sir-2.2, NAD-dependent protein deacylase sir-2.2, Caenorhabditis elegans

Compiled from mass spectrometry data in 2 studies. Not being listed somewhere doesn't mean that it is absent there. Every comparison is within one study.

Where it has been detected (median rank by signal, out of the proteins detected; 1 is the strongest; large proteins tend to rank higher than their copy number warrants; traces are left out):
* whole organism	no. 3300 of 5300 (1 study)

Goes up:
* whole adult Caenorhabditis elegans worms fed E. coli HT115 | tif-1A RNAi vs control RNAi at adult day 12 | quantified only in tif-1A day 12 (n=5)

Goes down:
* whole adult Caenorhabditis elegans worms fed E. coli HT115 | adult day 12 vs adult day 2, both control RNAi | quantified only in control day 2 (n=5)